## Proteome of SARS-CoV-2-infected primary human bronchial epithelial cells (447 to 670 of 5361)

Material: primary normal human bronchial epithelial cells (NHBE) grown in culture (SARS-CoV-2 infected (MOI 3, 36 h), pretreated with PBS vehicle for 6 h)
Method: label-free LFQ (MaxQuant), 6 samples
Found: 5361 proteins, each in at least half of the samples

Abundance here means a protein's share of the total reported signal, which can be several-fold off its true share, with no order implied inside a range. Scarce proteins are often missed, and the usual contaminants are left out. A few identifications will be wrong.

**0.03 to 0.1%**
{"symbol": "ADK", "protein name": "Adenosine kinase"}
{"symbol": "ALDOC", "protein name": "Fructose-bisphosphate aldolase C"}
{"symbol": "ARPC4", "protein name": "Actin-related protein 2/3 complex subunit 4"}
{"symbol": "BZW1", "protein name": "eIF5-mimic protein 2"}
{"symbol": "CCT7", "protein name": "T-complex protein 1 subunit eta"}
{"symbol": "CDH1", "protein name": "Cadherin-1"}
{"symbol": "CMPK1", "protein name": "UMP-CMP kinase"}
{"symbol": "CTSD", "protein name": "Cathepsin D"}
{"symbol": "DDX1", "protein name": "ATP-dependent RNA helicase DDX1"}
{"symbol": "DHX9", "protein name": "ATP-dependent RNA helicase A"}
{"symbol": "DNM1L", "protein name": "Dynamin-1-like protein"}
{"symbol": "DNM2", "protein name": "Dynamin-2"}
{"symbol": "DPP3", "protein name": "Dipeptidyl peptidase 3"}
{"symbol": "EIF2S3/EIF2S3B", "protein name": "Eukaryotic translation initiation factor 2 subunit 3"}
{"symbol": "EIF3I", "protein name": "Eukaryotic translation initiation factor 3 subunit I"}
{"symbol": "EIF4B", "protein name": "Eukaryotic translation initiation factor 4B"}
{"symbol": "EIF5B", "protein name": "Eukaryotic translation initiation factor 5B"}
{"symbol": "EIF6", "protein name": "Eukaryotic translation initiation factor 6"}
{"symbol": "EPS8L1", "protein name": "Epidermal growth factor receptor kinase substrate 8-like protein 1"}
{"symbol": "G3BP1", "protein name": "Ras GTPase-activating protein-binding protein 1"}
{"symbol": "IMPDH2", "protein name": "Inosine-5'-monophosphate dehydrogenase 2"}
{"symbol": "IPO7", "protein name": "Importin-7"}
{"symbol": "IRF6", "protein name": "Interferon regulatory factor 6"}
{"symbol": "LDLR", "protein name": "Low-density lipoprotein receptor"}
{"symbol": "LMAN1", "protein name": "Protein ERGIC-53"}
{"symbol": "LUZP1", "protein name": "Leucine zipper protein 1"}
{"symbol": "MPRIP", "protein name": "Myosin phosphatase Rho-interacting protein"}
{"symbol": "MYH10", "protein name": "Myosin-10"}
{"symbol": "NCL", "protein name": "Nucleolin"}
{"symbol": "NT5C2", "protein name": "Cytosolic purine 5'-nucleotidase"}
{"symbol": "NT5E", "protein name": "5'-nucleotidase"}
{"symbol": "OGDH", "protein name": "2-oxoglutarate dehydrogenase complex component E1"}
{"symbol": "OLA1", "protein name": "Obg-like ATPase 1"}
{"symbol": "PCBP2", "protein name": "Poly(rC)-binding protein 2"}
{"symbol": "PHB1", "protein name": "Prohibitin 1"}
{"symbol": "PLAU", "protein name": "Urokinase-type plasminogen activator"}
{"symbol": "PPP2CA", "protein name": "Serine/threonine-protein phosphatase 2A catalytic subunit alpha isoform"}
{"symbol": "PPP2R2A", "protein name": "Serine/threonine-protein phosphatase 2A 55 kDa regulatory subunit B alpha isoform"}
{"symbol": "PRKDC", "protein name": "DNA-dependent protein kinase catalytic subunit"}
{"symbol": "PSMC1", "protein name": "26S proteasome regulatory subunit 4"}
{"symbol": "PSMC5", "protein name": "26S proteasome regulatory subunit 8"}
{"symbol": "PSMD13", "protein name": "26S proteasome non-ATPase regulatory subunit 13"}
{"symbol": "QARS1", "protein name": "Glutamine--tRNA ligase"}
{"symbol": "RPL13A", "protein name": "Large ribosomal subunit protein uL13"}
{"symbol": "RPL14", "protein name": "Large ribosomal subunit protein eL14"}
{"symbol": "RPL18A", "protein name": "Large ribosomal subunit protein eL20"}
{"symbol": "RPS15", "protein name": "Small ribosomal subunit protein uS19"}
{"symbol": "RPS15A", "protein name": "Small ribosomal subunit protein uS8"}
{"symbol": "RPS16", "protein name": "Small ribosomal subunit protein uS9"}
{"symbol": "TARS1", "protein name": "Threonine--tRNA ligase 1, cytoplasmic"}
{"symbol": "TPR", "protein name": "Nucleoprotein TPR"}
{"symbol": "TRIM28", "protein name": "Transcription intermediary factor 1-beta"}
{"symbol": "TUBA4A", "protein name": "Tubulin alpha-4A chain"}
{"symbol": "TWF2", "protein name": "Twinfilin-2"}
{"symbol": "UQCRC2", "protein name": "Cytochrome b-c1 complex subunit 2, mitochondrial"}
{"symbol": "VAT1", "protein name": "Synaptic vesicle membrane protein VAT-1 homolog"}
{"symbol": "VPS29", "protein name": "Vacuolar protein sorting-associated protein 29"}

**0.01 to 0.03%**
{"gene": "AARS1", "protein name": "Alanine--tRNA ligase, cytoplasmic"}
{"gene": "ACOT7", "protein name": "Cytosolic acyl coenzyme A thioester hydrolase"}
{"gene": "ADH5", "protein name": "Alcohol dehydrogenase class-3"}
{"gene": "AFDN", "protein name": "Afadin"}
{"gene": "AK4", "protein name": "Adenylate kinase 4, mitochondrial"}
{"gene": "AKAP12", "protein name": "A-kinase anchor protein 12"}
{"gene": "AKR1B1", "protein name": "Aldo-keto reductase family 1 member B1"}
{"gene": "ALDH7A1", "protein name": "Alpha-aminoadipic semialdehyde dehydrogenase"}
{"gene": "AP1B1", "protein name": "AP-1 complex subunit beta-1"}
{"gene": "ATP1A1", "protein name": "Sodium/potassium-transporting ATPase subunit alpha-1"}
{"gene": "BCAP31", "protein name": "B-cell receptor-associated protein 31"}
{"gene": "BSG", "protein name": "Basigin"}
{"gene": "BTF3", "protein name": "Transcription factor BTF3"}
{"gene": "CAB39", "protein name": "Calcium-binding protein 39"}
{"gene": "CBR1", "protein name": "Carbonyl reductase [NADPH] 1"}
{"gene": "CDC37", "protein name": "Hsp90 co-chaperone Cdc37"}
{"gene": "CDV3", "protein name": "Protein CDV3 homolog"}
{"gene": "CKB", "protein name": "Creatine kinase B-type"}
{"gene": "CLIP1", "protein name": "CAP-Gly domain-containing linker protein 1"}
{"gene": "CNN3", "protein name": "Calponin-3"}
{"gene": "COMT", "protein name": "Catechol O-methyltransferase"}
{"gene": "COPB2", "protein name": "Coatomer subunit beta'"}
{"gene": "COPE", "protein name": "Coatomer subunit epsilon"}
{"gene": "COPG1", "protein name": "Coatomer subunit gamma-1"}
{"gene": "CORO1B", "protein name": "Coronin-1B"}
{"gene": "COTL1", "protein name": "Coactosin-like protein"}
{"gene": "CRIP2", "protein name": "Cysteine-rich protein 2"}
{"gene": "CRYBG1", "protein name": "Beta/gamma crystallin domain-containing protein 1"}
{"gene": "CRYBG2", "protein name": "Beta/gamma crystallin domain-containing protein 2"}
{"gene": "CSE1L", "protein name": "Exportin-2"}
{"gene": "CYB5B", "protein name": "Cytochrome b5 type B"}
{"gene": "CYFIP1", "protein name": "Cytoplasmic FMR1-interacting protein 1"}
{"gene": "DDOST", "protein name": "Dolichyl-diphosphooligosaccharide--protein glycosyltransferase 48 kDa subunit"}
{"gene": "DIAPH1", "protein name": "Protein diaphanous homolog 1"}
{"gene": "DLD", "protein name": "Dihydrolipoyl dehydrogenase, mitochondrial"}
{"gene": "DNAJB1", "protein name": "DnaJ homolog subfamily B member 1"}
{"gene": "DST", "protein name": "Dystonin"}
{"gene": "DYNC1I2", "protein name": "Cytoplasmic dynein 1 intermediate chain 2"}
{"gene": "EBP", "protein name": "3-beta-hydroxysteroid-Delta(8),Delta(7)-isomerase"}
{"gene": "EEF1B2", "protein name": "Elongation factor 1-beta"}
{"gene": "EHD4", "protein name": "EH domain-containing protein 4"}
{"gene": "EIF2S1", "protein name": "Eukaryotic translation initiation factor 2 subunit 1"}
{"gene": "EIF3B", "protein name": "Eukaryotic translation initiation factor 3 subunit B"}
{"gene": "EIF3E", "protein name": "Eukaryotic translation initiation factor 3 subunit E"}
{"gene": "EIF3L", "protein name": "Eukaryotic translation initiation factor 3 subunit L"}
{"gene": "EIF3M", "protein name": "Eukaryotic translation initiation factor 3 subunit M"}
{"gene": "ELOC", "protein name": "Elongin-C"}
{"gene": "ESD", "protein name": "S-formylglutathione hydrolase"}
{"gene": "FAM120A", "protein name": "Constitutive coactivator of PPAR-gamma-like protein 1"}
{"gene": "FBL", "protein name": "rRNA 2'-O-methyltransferase fibrillarin"}
{"gene": "FBLIM1", "protein name": "Filamin-binding LIM protein 1"}
{"gene": "FDFT1", "protein name": "Squalene synthase"}
{"gene": "FH", "protein name": "Fumarate hydratase, mitochondrial"}
{"gene": "FKBP3", "protein name": "Peptidyl-prolyl cis-trans isomerase FKBP3"}
{"gene": "FLII", "protein name": "Protein flightless-1 homolog"}
{"gene": "FUBP1", "protein name": "Far upstream element-binding protein 1"}
{"gene": "GBE1", "protein name": "1,4-alpha-glucan-branching enzyme"}
{"gene": "GLO1", "protein name": "Lactoylglutathione lyase"}
{"gene": "GLRX3", "protein name": "Glutaredoxin-3"}
{"gene": "GSPT1", "protein name": "Eukaryotic peptide chain release factor GTP-binding subunit ERF3A"}
{"gene": "GYS1", "protein name": "Glycogen [starch] synthase, muscle"}
{"gene": "H3C15", "protein name": "Histone H3.2"}
{"gene": "HADHB", "protein name": "Trifunctional enzyme subunit beta, mitochondrial"}
{"gene": "HK1", "protein name": "Hexokinase-1"}
{"gene": "HNRNPF", "protein name": "Heterogeneous nuclear ribonucleoprotein F"}
{"gene": "HSD17B4", "protein name": "Peroxisomal multifunctional enzyme type 2"}
{"gene": "HUWE1", "protein name": "E3 ubiquitin-protein ligase HUWE1"}
{"gene": "IARS1", "protein name": "Isoleucine--tRNA ligase, cytoplasmic"}
{"gene": "ILF2", "protein name": "Interleukin enhancer-binding factor 2"}
{"gene": "IPO5", "protein name": "Importin-5"}
{"gene": "ITGA3", "protein name": "Integrin alpha-3"}
{"gene": "ITPR3", "protein name": "Inositol 1,4,5-trisphosphate-gated calcium channel ITPR3"}
{"gene": "KHSRP", "protein name": "Far upstream element-binding protein 2"}
{"gene": "KPNA4", "protein name": "Importin subunit alpha-3"}
{"gene": "KYNU", "protein name": "Kynureninase"}
{"gene": "LAMP1", "protein name": "Lysosome-associated membrane glycoprotein 1"}
{"gene": "LPP", "protein name": "Lipoma-preferred partner"}
{"gene": "LRRC59", "protein name": "Leucine-rich repeat-containing protein 59"}
{"gene": "LYPLA2", "protein name": "Acyl-protein thioesterase 2"}
{"gene": "MACROH2A1", "protein name": "Core histone macro-H2A.1"}
{"gene": "MAOA", "protein name": "Amine oxidase [flavin-containing] A"}
{"gene": "MAP2K1", "protein name": "Dual specificity mitogen-activated protein kinase kinase 1"}
{"gene": "MDH1", "protein name": "Malate dehydrogenase, cytoplasmic"}
{"gene": "MOGS", "protein name": "Mannosyl-oligosaccharide glucosidase"}
{"gene": "MT2A/MT1G/MT1M", "protein name": "Metallothionein-2"}
{"gene": "MTAP", "protein name": "S-methyl-5'-thioadenosine phosphorylase"}
{"gene": "MTHFD1", "protein name": "C-1-tetrahydrofolate synthase, cytoplasmic"}
{"gene": "MTPN", "protein name": "Myotrophin"}
{"gene": "MYO1C", "protein name": "Unconventional myosin-Ic"}
{"gene": "MYO9B", "protein name": "Unconventional myosin-IXb"}
{"gene": "NAGK", "protein name": "N-acetyl-D-glucosamine kinase"}
{"gene": "NAP1L4", "protein name": "Nucleosome assembly protein 1-like 4"}
{"gene": "NHERF1", "protein name": "Na(+)/H(+) exchange regulatory cofactor NHE-RF1"}
{"gene": "NSDHL", "protein name": "Sterol-4-alpha-carboxylate 3-dehydrogenase, decarboxylating"}
{"gene": "NSFL1C", "protein name": "NSFL1 cofactor p47"}
{"gene": "NUCB1", "protein name": "Nucleobindin-1"}
{"gene": "PAFAH1B2", "protein name": "Platelet-activating factor acetylhydrolase IB subunit alpha2"}
{"gene": "PAK2", "protein name": "Serine/threonine-protein kinase PAK 2"}
{"gene": "PCMT1", "protein name": "Protein-L-isoaspartate(D-aspartate) O-methyltransferase"}
{"gene": "PDLIM4", "protein name": "PDZ and LIM domain protein 4"}
{"gene": "PFKL", "protein name": "ATP-dependent 6-phosphofructokinase, liver type"}
{"gene": "PHB2", "protein name": "Prohibitin-2"}
{"gene": "PIP4K2C", "protein name": "Phosphatidylinositol 5-phosphate 4-kinase type-2 gamma"}
{"gene": "PITRM1", "protein name": "Presequence protease, mitochondrial"}
{"gene": "PRDX3", "protein name": "Thioredoxin-dependent peroxide reductase, mitochondrial"}
{"gene": "PRDX4", "protein name": "Peroxiredoxin-4"}
{"gene": "PSMA6", "protein name": "Proteasome subunit alpha type-6"}
{"gene": "PSMB5", "protein name": "Proteasome subunit beta type-5"}
{"gene": "PSMB7", "protein name": "Proteasome subunit beta type-7"}
{"gene": "PSMC3", "protein name": "26S proteasome regulatory subunit 6A"}
{"gene": "PSMC6", "protein name": "26S proteasome regulatory subunit 10B"}
{"gene": "PSMD6", "protein name": "26S proteasome non-ATPase regulatory subunit 6"}
{"gene": "PSME1", "protein name": "Proteasome activator complex subunit 1"}
{"gene": "PTGES3", "protein name": "Prostaglandin E synthase 3"}
{"gene": "PTPN11", "protein name": "Tyrosine-protein phosphatase non-receptor type 11"}
{"gene": "PXN", "protein name": "Paxillin"}
{"gene": "PYCR1", "protein name": "Pyrroline-5-carboxylate reductase 1, mitochondrial"}
{"gene": "PYGL", "protein name": "Glycogen phosphorylase, liver form"}
{"gene": "RAB11FIP1", "protein name": "Rab11 family-interacting protein 1"}
{"gene": "RAB6A", "protein name": "Ras-related protein Rab-6A"}
{"gene": "RAB7A", "protein name": "Ras-related protein Rab-7a"}
{"gene": "RAC1", "protein name": "Ras-related C3 botulinum toxin substrate 1"}
{"gene": "RBBP7", "protein name": "Histone-binding protein RBBP7"}
{"gene": "RBP1", "protein name": "Retinol-binding protein 1"}
{"gene": "RCN1", "protein name": "Reticulocalbin-1"}
{"gene": "RNPEP", "protein name": "Aminopeptidase B"}
{"gene": "RPL11", "protein name": "Large ribosomal subunit protein uL5"}
{"gene": "RPL21", "protein name": "Large ribosomal subunit protein eL21"}
{"gene": "RPL22", "protein name": "Large ribosomal subunit protein eL22"}
{"gene": "RPL27A", "protein name": "Large ribosomal subunit protein uL15"}
{"gene": "RPL28", "protein name": "Large ribosomal subunit protein eL28"}
{"gene": "RPL31", "protein name": "Large ribosomal subunit protein eL31"}
{"gene": "RPL32", "protein name": "Large ribosomal subunit protein eL32"}
{"gene": "RPL9", "protein name": "Large ribosomal subunit protein uL6"}
{"gene": "RPS26/RPS26P11", "protein name": "Small ribosomal subunit protein eS26"}
{"gene": "RPS29", "protein name": "Small ribosomal subunit protein uS14"}
{"gene": "RPS6", "protein name": "Small ribosomal subunit protein eS6"}
{"gene": "RPS6KA1", "protein name": "Ribosomal protein S6 kinase alpha-1"}
{"gene": "RTCB", "protein name": "RNA-splicing ligase RtcB homolog"}
{"gene": "SARS1", "protein name": "Serine--tRNA ligase, cytoplasmic"}
{"gene": "SDHA", "protein name": "Succinate dehydrogenase [ubiquinone] flavoprotein subunit, mitochondrial"}
{"gene": "SEPTIN11", "protein name": "Septin-11"}
{"gene": "SEPTIN7", "protein name": "Septin-7"}
{"gene": "SERPINB6", "protein name": "Serpin B6"}
{"gene": "SF3B1", "protein name": "Splicing factor 3B subunit 1"}
{"gene": "SLC3A2", "protein name": "Amino acid transporter heavy chain SLC3A2"}
{"gene": "SLK", "protein name": "STE20-like serine/threonine-protein kinase"}
{"gene": "SRSF2", "protein name": "Serine/arginine-rich splicing factor 2"}
{"gene": "ST13/ST13P5", "protein name": "Hsc70-interacting protein"}
{"gene": "STMN1", "protein name": "Stathmin"}
{"gene": "STRAP", "protein name": "Serine-threonine kinase receptor-associated protein"}
{"gene": "SVIL", "protein name": "Supervillin"}
{"gene": "TAGLN", "protein name": "Transgelin"}
{"gene": "TES", "protein name": "Testin"}
{"gene": "TFG", "protein name": "Protein TFG"}
{"gene": "THRAP3", "protein name": "Thyroid hormone receptor-associated protein 3"}
{"gene": "TMED10", "protein name": "Transmembrane emp24 domain-containing protein 10"}
{"gene": "TMEM43", "protein name": "Transmembrane protein 43"}
{"gene": "TNC", "protein name": "Tenascin"}
{"gene": "TXNDC5", "protein name": "Thioredoxin domain-containing protein 5"}
{"gene": "TYMP", "protein name": "Thymidine phosphorylase"}
{"gene": "UBE2N/UBE2NL", "protein name": "Ubiquitin-conjugating enzyme E2 N"}
{"gene": "UBR4", "protein name": "E3 ubiquitin-protein ligase UBR4"}
{"gene": "UCHL3", "protein name": "Ubiquitin carboxyl-terminal hydrolase isozyme L3"}
{"gene": "UQCRC1", "protein name": "Cytochrome b-c1 complex subunit 1, mitochondrial"}
{"gene": "USO1", "protein name": "General vesicular transport factor p115"}
{"gene": "USP5", "protein name": "Ubiquitin carboxyl-terminal hydrolase 5"}